Ubiquitin-like modifier activating enzyme 7 (Uba7), Rattus norvegicus

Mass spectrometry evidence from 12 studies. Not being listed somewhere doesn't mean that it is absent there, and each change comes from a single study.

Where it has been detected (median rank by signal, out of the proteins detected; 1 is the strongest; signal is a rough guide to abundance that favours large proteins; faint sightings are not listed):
* neurointermediate lobe of pituitary — rank 2600 of 7400 (2 studies)
* prostate — rank 2000 of 3900 (1 study)
* lung — rank 3300 of 7600 (2 studies, 2900 to 3600)
* liver — rank 2800 of 4100 (3 studies, 2100 to 3200)
* glomerulus — rank 3600 of 6200 (1 study)
* cultured neuronal cells — rank 4000 of 6300 (1 study)
* kidney — rank 4200 of 6200 (2 studies, 3600 to 4700)
* INS-1E cells — rank 5800 of 10000 (1 study)

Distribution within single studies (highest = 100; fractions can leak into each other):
* fractions of INS-1E cells: cytoplasm 100, whole 33

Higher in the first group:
* NHE6 knockout vs wild type [hippocampus of 8.5-month-old male rats]: 1.8x (n=7)

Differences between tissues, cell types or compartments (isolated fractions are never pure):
* cytoplasm vs total lysate [Rattus norvegicus INS-1E cells]: 2.3x higher (n=3)